# Bos taurus PAFAH1B3, Platelet-activating factor acetylhydrolase IB subunit alpha1

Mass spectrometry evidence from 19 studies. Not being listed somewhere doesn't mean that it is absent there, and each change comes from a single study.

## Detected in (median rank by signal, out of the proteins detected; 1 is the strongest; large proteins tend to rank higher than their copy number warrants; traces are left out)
- submandibular gland  no. 460 of 3100 (1 study)
- anterior pituitary  no. 760 of 3800 (1 study)
- oocytes  no. 400 of 840 (1 study)
- vitreous humor  no. 490 of 1200 (1 study)
- rumen wall  no. 360 of 560 (1 study)
- milk somatic cells  no. 610 of 1500 (1 study)
- rumen epithelium  no. 880 of 3000 (1 study)
- cumulus cells  no. 750 of 2100 (1 study)
- testis  no. 1200 of 4400 (1 study)
- skeletal muscle  no. 620 of 940 (1 study)
- kidney  no. 1600 of 5200 (1 study)
- corpus luteum  no. 980 of 1700 (1 study)
- endometrial epithelial cells  no. 1000 of 1700 (1 study)
- arcuate nucleus  no. 1700 of 4300 (1 study)
- granulosa cells  no. 2000 of 4100 (1 study)
- MDBK cells  no. 1800 of 3100 (1 study)
- MDBK cells (Bos taurus with Caprine alphaherpesvirus 1)  no. 2000 of 3100 (1 study)

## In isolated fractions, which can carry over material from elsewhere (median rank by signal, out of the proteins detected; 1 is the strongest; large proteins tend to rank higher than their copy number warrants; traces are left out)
- ovarian cortex, decellularized extracellular matrix  no. 370 of 1900 (1 study)
- ovarian medulla, decellularized extracellular matrix  no. 480 of 2200 (1 study)
- uterine fluid, extracellular vesicles  no. 540 of 2100 (1 study)
- oviduct, decellularized extracellular matrix  no. 620 of 2500 (1 study)

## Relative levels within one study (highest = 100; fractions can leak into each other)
- ovarian cortex decellularized extracellular matrix 100, ovarian medulla decellularized extracellular matrix 76, oviduct decellularized extracellular matrix 55, endometrium decellularized extracellular matrix 41

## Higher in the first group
- conventional differentiation medium vs undifferentiated myoblasts in myoblast medium [primary bovine myoblast lines derived from skeletal muscle and expanded in culture]: 1.6x (n=2)